# MTC3 – Maintenance of telomere capping protein 3, mitochondrial, Saccharomyces cerevisiae

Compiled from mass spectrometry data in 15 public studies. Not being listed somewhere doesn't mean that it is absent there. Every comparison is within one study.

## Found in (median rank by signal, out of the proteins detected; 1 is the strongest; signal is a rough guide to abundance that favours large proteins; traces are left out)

cultured cells — #2400 of 4300 (8 studies, middle half 2000 to 2800)

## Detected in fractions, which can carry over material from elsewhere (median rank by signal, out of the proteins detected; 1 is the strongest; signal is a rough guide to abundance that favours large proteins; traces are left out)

cultured cells, mitochondria — #600 of 2700 (2 studies, 550 to 650)

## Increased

diploid wine yeast Saccharomyces cerevisiae cultures grown in the glycerol evolution medium (glycerol, phenylalanine, threonine) | glycerol-evolved clones vs parental strain, grown in the glycerol evolution medium | 2-fold (n=3)
Saccharomyces cerevisiae BY4741 rrp6 deletion cells vs Saccharomyces cerevisiae BY4741 wild-type cells | rrp6 deletion vs wild type, both naive | 1.6-fold (n=4)
whole cells of Saccharomyces cerevisiae strain BY4741 | oleate vs glucose as carbon source | 2.1-fold (n=4)

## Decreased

Saccharomyces cerevisiae cells | 2 h recovery vs YPE growth, wild type | 2.2-fold (n=3)
clarified lysate of Saccharomyces cerevisiae BY4742 cells from log-phase culture | desiccated and rehydrated soluble fraction vs total lysate | quantified only in total lysate (n=3)

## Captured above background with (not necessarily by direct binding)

Psd1-His containing complexes from mitochondria of Saccharomyces cerevisiae | Psd1-His vs untagged wild type | 7.7-fold (n=4)
anti-HA immunoprecipitates from isolated mitochondria of Saccharomyces cerevisiae | Aim11-HA pull-down vs empty vector | quantified only in Aim11-HA (n=2)